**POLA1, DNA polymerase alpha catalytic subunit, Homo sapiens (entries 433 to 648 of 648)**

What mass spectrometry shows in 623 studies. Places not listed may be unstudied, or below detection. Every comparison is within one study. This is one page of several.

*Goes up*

• squamous cell carcinoma vs adenocarcinoma — early-stage non-small cell lung cancer tumours — 1.4× (n=32)
• large cell neuroendocrine carcinoma vs adenocarcinoma — early-stage non-small cell lung cancer tumours — 2.6× (n=10)
• STAU1 knockdown vs control — human RD embryonal rhabdomyosarcoma cells — 3× (n=3)
• 48 h after enzymatic dissociation vs undissociated monolayer — human induced pluripotent stem cell-derived retinal pigment epithelium monolayers — 2.4× (n=3)
• 2 days after wounding vs 1 day after wounding — full-thickness skin biopsies from leg wounds of healthy older adults — 4× (n=14)
• 7 days after wounding vs 1 day after wounding — full-thickness skin biopsies from leg wounds of healthy older adults — 3.9× (n=14)

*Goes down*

• 6 Gy irradiation (48 h) vs untreated, in PBRM1 knockout cells — human 1BR3-hTERT immortalized fibroblasts — 3.1× (n=2)
• vemurafenib (24 h) vs untreated — human A375 melanoma cells — 1.7× (n=3)
• riboflavin-deficient vs 1 µM riboflavin medium, 144 h — human A375 melanoma cells — 2× (n=5)
• gefitinib (48 h) vs untreated, both with control siRNA — human A431 epidermoid carcinoma cells — 1.4× (n=3)
• MDM2 knockout vs non-targeting control, both infected with SARS-CoV-2 — human A549 lung adenocarcinoma cells expressing ACE2 and H2B-mRFP, infected with SARS-CoV-2 — 1.8× (n=4)
• RTCB knockout vs non-targeting control, both pre-treated with interferon alpha — human A549 lung adenocarcinoma cells pre-treated with interferon alpha — 3.2× (n=4)
• bleomycin (60 ug/mL, 72 h) vs DMSO control — human A549 lung adenocarcinoma cells — 3× (n=5)
• dexamethasone (1 µM, 48 h) vs untreated — human A549 lung adenocarcinoma cells — 2.3× (n=4)
• cisplatin vs dimethylformamide vehicle — human A549 lung carcinoma cells — 1.9× (n=5)
• tubercidin vs DMSO, SARS-CoV infected — human A549-ACE2 cells — 1.8× (n=4)
• tubercidin vs DMSO, SARS-CoV-2 infected — human A549-ACE2 cells — 2× (n=4)
• LPS (24 h) vs untreated — differentiated polarized monolayers of human ARPE-19 cells — 1.3× (n=3)
• tazemetostat vs DMSO, wild-type HIV-1 infection — human CD4+ T cells infected in vitro with wild-type HIV-1 — 1.8× (n=6)
• day 120 vs day 0 of differentiation — human cerebral organoids derived from stem cells — 2.4× (n=4)
• cortical organoids (IDMA medium) vs undifferentiated iPSCs — 10-week cortical organoids differentiated from human induced pluripotent stem cells vs human induced pluripotent stem cells (UCLiOO017-A-1 line) — 3.2× (n=3)
• 17-AAG vs DMSO, in CHIP knockout cells — human cultured cell line — 2.9× (n=3)
• covalent PIN1 inhibitor CL41 vs DMSO — cultured human cells — 1.4× (n=2)
• 14 days of differentiation (PBS) vs undifferentiated — human neural stem cells differentiated in culture for 14 days vs human neural stem cells in culture — 1.6× (n=3)
• embryoid body differentiation vs undifferentiated stem cells — embryoid bodies differentiated from human HS980 embryonic stem cells vs human HS980 embryonic stem cells — 1.4× (n=3)
• doxycycline-induced EWSR1-FLI1 knockdown vs untreated — human EW-22 Ewing sarcoma cells with doxycycline-inducible EWSR1-FLI1 shRNA — 2× (n=3)
• YRDC knockdown vs control knockdown, both in high threonine medium — human GSC456 glioblastoma stem cells — 1.4× (n=4)
• gefitinib-resistant HCC827/GR vs parental HCC827 — human HCC827 lung adenocarcinoma cells — 2.4× (n=3)
• CB039 (24 h) vs DMSO — human HCT-116 colon cancer cells — 1.8× (n=4)
• CB093 (24 h) vs DMSO — human HCT-116 colon cancer cells — 1.5× (n=4)
• indisulam (24 h) vs DMSO — human HCT116 cells — 1.9× (n=6)
• doxycycline induction of GFP-TDP-43 wild type vs uninduced — human HEK-293 cells with a doxycycline-inducible GFP-TDP-43 wild type transgene — 1.9× (n=4)
• ATP5F1B knockout vs wild type — human HEK293 cells — 1.5× (n=3)
• hypoxia (1% O2, 1 week) vs normoxia (21% O2) — human HEK293 wild-type cells — 1.6× (n=3)
• DMAC1 knockout vs wild type — human HEK293T cells — 1.7× (n=3)
• NDUFA8 knockout vs wild type — human HEK293T cells — 1.5× (n=3)
• cysteine-free medium vs complete medium (24 h) — human HEK293T cells — 2.2× (n=4)
• MLN4924 vs DMSO in cysteine-free medium — human HEK293T cells — 1.8× (n=4)
• day 11 vs day 7 of culture — human hematopoietic stem cells cultured ex vivo — 2.1× (n=4)
• narciclasine (24 h) vs DMSO — human HMC3 microglial cells — 2.1× (n=3)
• RSL3 vs vehicle (DMSO) — human HT-1080 fibrosarcoma cells — 1.4× (n=3)
• PSTK knockout vs wild type — human HT-1080 cells — 1.8× (n=5)
• PSTK knockout vs wild type, both treated with BSO — human HT-1080 cells — 2.5× (n=5)
• PHD2 and GSTP1 double knockout vs control — human HT29 colorectal cancer cells — 2.6× (n=3)
• replicative senescent vs proliferative — NP-40-insoluble fraction of human IMR90 lung fibroblasts — 3.5× (n=4)
• replicative senescent vs proliferative, both ATP-supplemented — NP-40-insoluble fraction of human IMR90 lung fibroblasts — 3.2× (n=4)
• replicative senescent vs proliferative — NP-40-soluble fraction of human IMR90 lung fibroblasts — 2.5× (n=4)
• replicative senescent vs proliferative, both ATP-supplemented — NP-40-soluble fraction of human IMR90 lung fibroblasts — 2.7× (n=4)
• replicative senescent vs proliferative — total lysate of human IMR90 lung fibroblasts — 2.4× (n=4)
• Inflachromene (5 days) vs untreated — proliferative early-passage human IMR90 lung fibroblasts — quantified only in untreated (n=3)
• DMAG-17 (3 days) vs untreated — proliferative early-passage human IMR90 lung fibroblasts — 2.3× (n=3)
• serum starvation (0.01% FBS, 1 day) vs complete medium — proliferative early-passage human IMR90 lung fibroblasts — 4.5× (n=3)
• hydrogen peroxide (2 h, lysed 24 h later) vs untreated — proliferative early-passage human IMR90 lung fibroblasts — 1.8× (n=3)
• replicative senescence vs proliferative cells — human IMR90 lung fibroblasts — 2× (n=4)
• replicative senescence vs proliferative — human IMR90 lung fibroblasts — 1.8× (n=4)
• replicative senescence vs proliferative, both treated with 8 uM Bortezomib for 4 h — human IMR90 lung fibroblasts — 1.7× (n=4)
• induced hepatocytes vs iPSCs, both control — induced hepatocytes differentiated from human iPSCs in culture vs human induced pluripotent stem cells — quantified only in iPSC control (n=5)
• Ngn2-induced neurons (18 days) vs hiPSCs — human hiPSC-derived Ngn2-induced neurons vs human hiPSCs — 4.5× (n=2)
• day 8 vs day 0 of neuronal differentiation — H9 human embryonic stem cells differentiating into induced neurons by NGN2 induction — 1.7× (n=2)
• day 10 vs day 0 of neuronal differentiation — H9 human embryonic stem cells differentiating into induced neurons by NGN2 induction — 1.9× (n=2)
• day 12 vs day 0 of neuronal differentiation — H9 human embryonic stem cells differentiating into induced neurons by NGN2 induction — 1.8× (n=2)
• 9 days of differentiation vs undifferentiated iPSCs — human iPSC-derived NGN2-induced glial-free excitatory neurons (igNeurons) differentiated from iPSCs — 7.9× (n=3)
• day 40 neurons vs undifferentiated iPSCs — human iPSC-derived NGN2-induced glial-free excitatory neurons (igNeurons) differentiated from iPSCs — quantified only in iPSC day 0 (n=3)
• day 7 of neuronal induction vs undifferentiated iPSCs — human iPSC-derived cells carrying doxycycline-inducible NGN2, cultured feeder-free — 8.8× (n=3)
• day 14 of neuronal induction vs undifferentiated iPSCs — human iPSC-derived cells carrying doxycycline-inducible NGN2, cultured feeder-free — 3.5× (n=3)
• day 60 vs day 5 of maturation, cTnC D65A mutant — human iPSC-derived cardiomyocytes — 2.4× (n=3)
• iPSC-derived endothelial cells (day 21) vs undifferentiated iPSCs — human iPSC-derived endothelial cells vs human induced pluripotent stem cells — 14× (n=3)
• day 17 of differentiation vs day 0 — human induced pluripotent stem cells differentiated into keratinocytes in culture — 5.1× (n=5)
• day 7 of neuronal differentiation vs undifferentiated iPSCs — human KOLF2.1J iPSCs differentiated into neurons in culture — 5.9× (n=5)
• day 10 of neuronal differentiation vs undifferentiated iPSCs — human KOLF2.1J iPSCs differentiated into neurons in culture — 8.9× (n=5)
• day 14 of neuronal differentiation vs undifferentiated iPSCs — human KOLF2.1J iPSCs differentiated into neurons in culture — 2.7× (n=5)
• day 21 of neuronal differentiation vs undifferentiated iPSCs — human KOLF2.1J iPSCs differentiated into neurons in culture — 6.6× (n=5)
• day 28 of neuronal differentiation vs undifferentiated iPSCs — human KOLF2.1J iPSCs differentiated into neurons in culture — 12× (n=5)
• day 5 vs day 0 of doxycycline-induced NGN3 differentiation — human NGN3-inducible iPSC-derived neurons (NGN3m line) differentiated in culture — 5.3× (n=3)
• day 5 vs day 3 of doxycycline-induced NGN3 differentiation — human NGN3-inducible iPSC-derived neurons (NGN3m line) differentiated in culture — 4.6× (n=3)
• day 4 of differentiation vs day 0 iPSCs — human Ff-I01 iPSCs differentiated into hepatocyte-like cells in 2D culture — 1.6× (n=2)
• day 7 of differentiation vs day 0 iPSCs — human Ff-I01 iPSCs differentiated into hepatocyte-like cells in 2D culture — 2.4× (n=3)
• day 9 of differentiation vs day 0 iPSCs — human Ff-I01 iPSCs differentiated into hepatocyte-like cells in 2D culture — 2.4× (n=3)
• day 11 of differentiation vs day 0 iPSCs — human Ff-I01 iPSCs differentiated into hepatocyte-like cells in 2D culture — 3.1× (n=3); this study has 2 more such comparisons
• CTL019 CAR-T cells (3 days) vs no CAR-T cells, non-targeting control — human JeKo-1 mantle cell lymphoma cells with CRISPR activation — 1.5× (n=3)
• PMA vs untreated, in SNORD127-inactivated cells — human K562 cells with SNORD127 gene inactivated — 1.7× (n=3)
• PMA vs untreated, in SNORD98-inactivated cells — human K562 cells with SNORD98 gene inactivated — 1.8× (n=4)
• PMA vs untreated, in SNORD91A-inactivated cells — human K562 cells with SNORD91A gene inactivated — 1.6× (n=4)
• heat shock (1 h recovery) vs mock shock — NP-40-soluble proteins of human K562 cells — 1.3× (n=3)
• differentiation day 1 (24 h) vs proliferating myoblasts (day -1) — immortalized human KM155C25 skeletal muscle satellite cells — 1.5× (n=3)
• differentiation day 2 (48 h) vs proliferating myoblasts (day -1) — immortalized human KM155C25 skeletal muscle satellite cells — 1.8× (n=3)
• differentiation day 3 (72 h) vs proliferating myoblasts (day -1) — immortalized human KM155C25 skeletal muscle satellite cells — 1.7× (n=3)
• differentiation day 4 (96 h) vs proliferating myoblasts (day -1) — immortalized human KM155C25 skeletal muscle satellite cells — 1.6× (n=3)
• 10 nM R1881 vs ethanol vehicle — human LNCaP cells grown in charcoal-stripped serum medium — 3.7× (n=3)
• compound T (48 h) vs DMSO — human LNCaP cells — 1.7× (n=3)
• day 15 of differentiation vs day 0, wild type — human LUHMES cells differentiated towards neurons in culture — 4.6× (n=3)
• TGF-β1 (10 days) vs untreated — human MCF10A cells — 1.5× (n=2)
• FGF2 (24 h) vs control — human MCF-7 breast cancer cells — 1.5× (n=3)
• STARD7 shRNA knockdown vs control shRNA — human MCF7 breast cancer cells — 1.8× (n=3)
• long-term estrogen-deprived (LTED) vs parental, both serum-starved and unstimulated — human MCF7 breast cancer cells — 1.7× (n=3)
• long-term estrogen-deprived (LTED) cells in their own estrogen-free medium vs parental cells in normal medium — human MCF7 breast cancer cells — 1.8× (n=3)
• long-term estrogen deprivation vs parental regular medium — human MCF7 breast cancer cells — 1.6× (n=3)
• CD44 siRNA knockdown vs control — human MDA-MB-231 breast cancer cells — 1.3× (n=3)
• palbociclib (7 days) vs DMSO, in serum-containing medium — human MDA-MB-231 breast cancer cells — 2.9× (n=2)
• palbociclib (7 days) vs DMSO, serum-free medium for the last 24 h — human MDA-MB-231 breast cancer cells — 2.6× (n=3)
• doxycycline-induced CTTN knockdown vs uninduced — Mel-167 circulating melanoma tumor cell line with doxycycline-inducible CTTN shRNA — 2× (n=3)
• doxycycline-induced EWSR1-FLI1 knockdown vs untreated — human MHH-ES-1 Ewing sarcoma cells with doxycycline-inducible EWSR1-FLI1 shRNA — 1.8× (n=3)
• palbociclib (24 h) vs DMSO — human MM.1S multiple myeloma cells — 1.5× (n=2)
• YKL-06-102 (24 h) vs DMSO — human MM.1S multiple myeloma cells — 1.4× (n=2)
• PMA (96 h) vs untreated — human MO3.13 oligodendroglial cell line — 1.6× (n=3)
• PMA vs untreated — human MO3.13 oligodendroglial cell line — 1.6× (n=3)
• 100 nM crenolanib vs DMSO control — human MOLM-14 acute myeloid leukemia cells — 1.4× (n=3)
• crenolanib plus HPI-1 combination vs DMSO control — human MOLM-14 acute myeloid leukemia cells — 1.5× (n=3)
• ALKAL2 with lorlatinib vs ALKAL2 alone, 24 h — human NB1 neuroblastoma cells — 1.5× (n=2)
• IFN-γ (48 h) vs no IFN-γ, both with PTP4A1 siRNA — human NCI-H1944 lung adenocarcinoma cells — 1.4× (n=3)
• doxycycline-induced CDS2 knockout vs DMSO vehicle — human OMM2.5 uveal melanoma cells expressing Cas9 with a doxycycline-inducible CDS2 sgRNA — 2.1× (n=3)
• RMC-7977 (168 h) vs DMSO — human PANC-1 pancreatic cancer cells — 2.9× (n=3)
• sotorasib (5 days) vs DMSO — human pancreatic ductal adenocarcinoma cells — 2× (n=3)
• day 59 duct-like organoids vs day 13 pancreatic progenitors — pancreatic cells differentiated in vitro from human embryonic stem cell line HUES8 — 1.7× (n=3)
• compound T (48 h) vs DMSO — human PC3 cells — 2× (n=3)
• β-boswellic acid (50 µM, 48 h) vs untreated — human PC-3 prostate cancer cells — 1.9× (n=3)
• JNJ-64619178 plus indisulam (96 h) vs DMSO — human PSN1 pancreatic cancer cells — 2.2× (n=8)
• day 3 vs day 0 of neuronal induction, 2D culture — human ReNcell neural stem cells differentiated into neurons — 3.3× (n=2)
• day 8 vs day 0 of neuronal induction, 2D culture — human ReNcell neural stem cells differentiated into neurons — 5.8× (n=2)
• day 18 vs day 0 of neuronal induction, 2D culture — human ReNcell neural stem cells differentiated into neurons — 3.5× (n=2)
• day 3 vs day 0 of neuronal induction, 3D culture — human ReNcell neural stem cells differentiated into neurons — 2.4× (n=2); this study has 2 more such comparisons
• CTCF degradation by IAA (24 h) vs untreated — human SEM B-cell acute lymphoblastic leukemia cells carrying an auxin-inducible degron on CTCF — 1.4× (n=3)
• CTCF degradation by IAA (48 h) vs untreated — human SEM B-cell acute lymphoblastic leukemia cells carrying an auxin-inducible degron on CTCF — 1.6× (n=3)
• retinoic acid (7 days) vs vehicle — human SH-SY5Y neuroblastoma cells — quantified only in vehicle 7 d (n=3)
• differentiated vs undifferentiated, wild type — human SH-SY5Y neuroblastoma cells — 3.6× (n=3)
• FT671 vs DMSO, undifferentiated — human SH-SY5Y neuroblastoma cells — 2.7× (n=3)
• retinoic acid then retinoic acid plus TPA in 10% FBS for 6 days vs undifferentiated — human SH-SY5Y neuroblastoma cells — 2.2× (n=3)
• retinoic acid then retinoic acid plus TPA in 3% FBS for 6 days vs undifferentiated — human SH-SY5Y neuroblastoma cells — 1.9× (n=3)
• differentiation for 10 days vs undifferentiated, wild type — human SH-SY5Y neuroblastoma cells — 6.7× (n=3)
• MZ1-resistant vs parental — human SUM159 breast cancer cells — 1.6× (n=4)
• hypoxia vs normoxia, both at pH 6.4 — human SW1222 colorectal cancer cells — 1.9× (n=3)
• acidic pH 6.4 vs pH 7.4, both in hypoxia — human SW1222 colorectal cancer cells — 1.9× (n=3)
• oxaliplatin vs untreated, both with scramble siRNA — human SW620 colorectal cancer cells — 10× (n=3)
• day 60 vs day 40 — intact dorsal forebrain-enriched telencephalic organoids grown from human H9 embryonic stem cells — 1.5× (n=3)
• day 90 vs day 60 — intact dorsal forebrain-enriched telencephalic organoids grown from human H9 embryonic stem cells — 1.3× (n=3)
• Nutlin-3a (24 h) vs DMSO, in RFX7 knock-out cells — human U2OS osteosarcoma cells — 2.1× (n=10)
• H2O2 (60 min) vs untreated — chromatin fraction of human U2OS cells — 1.6× (n=4)
• TBXT-inhibiting DARPin D4 vs control DARPin E3_5, both with non-targeting sgRNA — human UM-Chor1 chordoma cells expressing Cas9 — quantified only in control (n=3)
• TBXT-inhibiting DARPin D4 vs control DARPin E3_5, both with IGFBP3 knockout — human UM-Chor1 chordoma cells expressing Cas9 — 2.5× (n=3)
• 100 mM ethanol for 48 h vs untreated — human VL-17A cells (HepG2 derivative overexpressing alcohol dehydrogenase and CYP2E1) — 1.7× (n=5)
• TA shRNA knockdown vs no knockdown, both with doxycycline for 9 days — human WaGa Merkel cell carcinoma cells — 3.3× (n=3)
• TA shRNA knockdown vs wild type (10 days) — human WaGa Merkel cell carcinoma cells — 2.3× (n=3)

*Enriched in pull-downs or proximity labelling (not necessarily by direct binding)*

• BRD9-TurboID vs mCherry-TurboID control — streptavidin pull-downs of biotinylated proteins from human A549 cells expressing BRD9-TurboID vs streptavidin pull-downs of biotinylated proteins from human A549 cells expressing mCherry-TurboID — 2.6× (n=3)
• BirA*-TLK2 pull-down vs BirA* alone — streptavidin pull-downs of biotinylated proteins from human AD-293 cells transiently expressing BirA* fusions, grown with biotin — 2.3× (n=9)
• BirA*-FTO pull-down vs NLS-BirA* — streptavidin BioID pull-downs from human HEK293 T-REx Flp-In cells — 2.4× (n=4)
• BirA*-METTL3 (N-terminal) pull-down vs BirA* alone — streptavidin BioID pull-downs from human HEK293 T-REx Flp-In cells — 2.2× (n=4)
• BirA-ADAR1 p110 EAA mutant vs BirA-GFP, untreated — BioID proximity-labeling pull-downs from human Flp-In T-REx 293 cells — quantified only in p110 EAA untreated (n=3)
• BirA-ADAR1 p110 EAA mutant vs BirA-GFP, both interferon alpha 2a treated — BioID proximity-labeling pull-downs from human Flp-In T-REx 293 cells — quantified only in p110 EAA IFN (n=3)
• BioID2-RPA1 pull-down vs parental cells without bait, untreated — streptavidin pull-downs of biotinylated proteins from human HEK293 Flp-In T-REx cells — quantified only in RPA1 untreated (n=3)
• BioID2-RPA3 pull-down vs parental cells without bait, untreated — streptavidin pull-downs of biotinylated proteins from human HEK293 Flp-In T-REx cells — quantified only in RPA3 untreated (n=3)
• tLT330-BirA*Flag pull-down vs BirA*Flag alone — streptavidin pull-downs from human HEK293 cells — 3.6× (n=3)
• CPOX-HA pull-down vs mock — anti-HA pull-downs from human HEK293 cells — quantified only in CPOX-HA (n=4)
• TwinStrep-AMPK alpha1 pull-down vs vector control pull-down — Strep affinity pull-downs from human HEK293T cells — 5.1× (n=3)
• TurboID-FOXD1 pull-down vs TurboID alone — streptavidin pull-downs from human 293T cells expressing TurboID — 2.6× (n=3)
• TRMT112-BirA* pull-down vs eGFP-BirA* — BioID streptavidin pull-downs from human HEK293T cells — 4.1× (n=5)
• lysosomal APEX2 (LAMP1) vs cytosolic APEX2 (NES) — streptavidin pull-downs of APEX2-biotinylated proteins from human HEK293T cells — 2.5× (n=3)
• late endosome/lysosome APEX2 (LAMTOR1) vs cytosolic APEX2 (NES) — streptavidin pull-downs of APEX2-biotinylated proteins from human HEK293T cells — 3.5× (n=3)
• FLAG-SpCas9 wild type pull-down vs FLAG empty vector — anti-FLAG pull-downs from human HEK293T cells — 55× (n=3)
• APEX2-lamin A fusion vs free APEX2 — streptavidin pull-downs of biotinylated proteins from live human HEK293T cells expressing APEX2 constructs — 2.2× (n=4)
• TurboID-Δ133p53α pull-down vs TurboID alone — streptavidin pull-downs from human U2OS Flp-In T-REx cells expressing TurboID fusions, induced with tetracycline for 24 h — 4.2× (n=3)
• TurboID-Δ40p53α pull-down vs TurboID alone — streptavidin pull-downs from human U2OS Flp-In T-REx cells expressing TurboID fusions, induced with tetracycline for 24 h — 9.5× (n=3)
• SUMO2/3 pull-down vs IgG control pull-down, vehicle-treated — RIME chromatin pull-downs from human VCaP cells — quantified only in SUMO DMSO vehicle (n=3)

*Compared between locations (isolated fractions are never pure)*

• blood outgrowth endothelial cells vs umbilical vein endothelial cells, both untreated — Homo sapiens — 3.2× lower (n=3)
• nucleus vs cytoplasm in mock-infected cells — Homo sapiens cultured cells — 4.1× lower (n=4)
• fibroblasts vs iPSCs — Homo sapiens — 2.4× lower (n=3)
• foreskin fibroblasts vs H9 embryonic stem cells — Homo sapiens — 2.1× lower (n=3)
• foreskin fibroblasts vs HS980 embryonic stem cells — Homo sapiens — 2.3× lower (n=3)
• immortalized HCMEC/D3 cells vs primary HBMVEC — Homo sapiens — 1.7× higher (n=3)
• nuclear fraction vs cytoplasmic fraction — Homo sapiens HEK293F cells — 2.2× higher (n=4)
• microsomes vs cell lysate — human HEK293T cells expressing cleavable epitope-tagged REEP5 — 1.8× lower (n=3)
• microsomes vs cell lysate — human HEK293T cells expressing cleavable epitope-tagged SEC61b — 1.6× lower (n=3)
• HLE cells vs PH5CH hepatocytes — Homo sapiens — 1.7× higher (n=3)
• HT-29 cells vs iPSCs — Homo sapiens — 1.7× lower (n=3)
• HUVECs vs iPSCs — Homo sapiens — 3.7× lower (n=3)
• hSYN1::dTomato+ neurons vs SOX2::EGFP+ progenitors at day 40 — Homo sapiens — 3.2× lower (n=3)
• hSYN1::dTomato+ neurons vs SOX2::EGFP+ progenitors at day 60 — Homo sapiens — 3.1× lower (n=3)
• hSYN1::dTomato+ neurons vs SOX2::EGFP+ progenitors at day 90 — Homo sapiens — 3× lower (n=3)
• hSYN1::dTomato+ neurons vs SOX2::EGFP+ progenitors at day 120 — Homo sapiens — 3.3× lower (n=3)

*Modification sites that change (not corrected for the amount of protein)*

• K1272 acetylation (P09884): MS-275 (3 µM, 24 h) vs untreated — human HAP1 cells — 1.3× higher (n=3)
• S186 phosphorylation (P09884): CT45 siRNA vs control siRNA, carboplatin — human 59M ovarian cancer cells — 2.3× higher (n=4)
• S186 phosphorylation (P09884): 30 min anti-IgM stimulation vs unstimulated, both with DMSO solvent — human BL-2 Burkitt lymphoma cells — 1.3× higher (n=2)
• S186 phosphorylation (P09884): 10% serum (10 min) vs untreated — human BT-474 cells — 1.7× higher (n=4)
• S186 phosphorylation (P09884): 10% serum (10 min) vs untreated — human cardiac myocytes (HCM) in culture — 3.2× higher (n=4)
• S186 phosphorylation (P09884): 10% serum (10 min) vs untreated — human DLD-1 cells — 2.9× higher (n=4)
• S186 phosphorylation (P09884): 10% serum (10 min) vs untreated — human HaCaT cells — 2× higher (n=4)
• S186 phosphorylation (P09884): doxycycline-induced KRAS G12D vs vehicle — human iPSC-derived alveolar epithelial type 2 cells carrying doxycycline-inducible KRAS G12D — 1.3× lower (n=4)
• S186 phosphorylation (P09884): 10% serum (10 min) vs untreated — human MIA PaCa-2 cells — 2× higher (n=4)
• S186 phosphorylation (P09884): 10% serum (10 min) vs untreated — human ML-1 cells — 2.6× higher (n=4)
• S186 phosphorylation (P09884): z-VAD-FMK added to carfilzomib vs carfilzomib alone — human MM.1S multiple myeloma cells — 3.2× higher (n=3)
• S186 phosphorylation (P09884): cisplatin for 24 h vs untreated, V5 control cells — human OVCAR5 ovarian cancer cells — 2× lower (n=4)
• S186 phosphorylation (P09884): cisplatin for 24 h vs untreated, V5-CT45 cells — human OVCAR5 ovarian cancer cells — 2.1× lower (n=4)
• S186 phosphorylation (A0A087WU64): DYRK1A(WT)-SFB overexpression vs parental — human RPE-1 retinal pigment epithelial cells — 2.3× lower (n=4)
• S186 phosphorylation (A0A087WU64): kinase-dead DYRK1A(K188R)-SFB vs wild-type DYRK1A-SFB overexpression — human RPE-1 retinal pigment epithelial cells — 2.3× higher (n=4)
• S186 phosphorylation (P09884): additional 10% serum (10 min) vs untreated — human SU-DHL-4 cells — 1.6× higher (n=4)
• S186 phosphorylation (P09884): ionizing irradiation vs untreated, urea lysis — human U2OS osteosarcoma cells — 2.1× higher (n=3)
• S186 phosphorylation (P09884): ionizing irradiation vs untreated, RNA-Bee lysis — human U2OS osteosarcoma cells — 1.8× higher (n=3)
• S190 phosphorylation (P09884): CT45 siRNA vs control siRNA, carboplatin — human 59M ovarian cancer cells — 2.5× higher (n=4)
• S190 phosphorylation (P09884): 10% serum (10 min) vs untreated — human HaCaT cells — 2.2× lower (n=4)
• S190 phosphorylation (P09884): cisplatin for 24 h vs untreated, V5-CT45 cells — human OVCAR5 ovarian cancer cells — 1.9× higher (n=4)
• S190 phosphorylation (P09884): 10 µM ALGERNON (72 h) vs untreated — human U251 glioblastoma cells — 1.7× higher (n=4)
• S195 phosphorylation (P09884): 10% serum (10 min) vs untreated — human DLD-1 cells — 5.7× higher (n=4)
• S209 phosphorylation (P09884): 500 nM HSND80 (24 h) vs DMSO — human MDA-MB-231 breast cancer cells — 1.8× lower (n=4)
• S209 phosphorylation (A0A087WU64): 18 nM carfilzomib (24 h) vs DMSO — human MM.1S multiple myeloma cells — 4.8× lower (n=3)
• S209 phosphorylation (P09884): cisplatin for 24 h vs untreated, V5-CT45 cells — human OVCAR5 ovarian cancer cells — 1.6× lower (n=4)
• S209 phosphorylation (P09884): USP7 inhibitor (2 h) vs untreated — human retinal pigment epithelial cells — 1.3× higher (n=3)
• S209 phosphorylation (P09884): USP7 inhibitor (4 h) vs untreated — human retinal pigment epithelial cells — 1.4× higher (n=2)
• S209 phosphorylation (P09884): okadaic acid vs untreated — human retinal pigment epithelial cells — 1.5× higher (n=3)
• S209 phosphorylation (A0A087WU64): DYRK1A(WT)-SFB overexpression vs parental — human RPE-1 retinal pigment epithelial cells — 4.5× lower (n=4)
• S209 phosphorylation (A0A087WU64): kinase-dead DYRK1A(K188R)-SFB vs wild-type DYRK1A-SFB overexpression — human RPE-1 retinal pigment epithelial cells — 4.6× higher (n=4)
• S209 phosphorylation (P09884): 8 days vs 0 min of differentiation — human pluripotent stem cells differentiating into cerebral organoids — 1.5× lower (n=4)
• T219 phosphorylation (P09884): bFGF (50 ng/ml, 5 min) vs PBS, both with DMSO pretreatment — human D425 medulloblastoma cells — 1.8× higher (n=3)
• T219 phosphorylation (P09884): bFGF (50 ng/ml, 5 min) vs PBS, both with Prostetin pretreatment — human D425 medulloblastoma cells — 1.8× higher (n=3)
• T219 phosphorylation (P09884): MRTX1257 (24 h) vs DMSO — human NCI-H358 lung cancer cells — 1.5× lower (n=4)
• T219 phosphorylation (P09884): MRTX1257 (24 h) vs DMSO — human MIA PaCa-2 pancreatic cancer cells — 1.9× lower (n=4)
• T219 phosphorylation (P09884): 4 days vs 0 min of differentiation — human pluripotent stem cells differentiating into cerebral organoids — 1.6× lower (n=4)
• T219 phosphorylation (P09884): 8 days vs 0 min of differentiation — human pluripotent stem cells differentiating into cerebral organoids — 1.8× lower (n=4)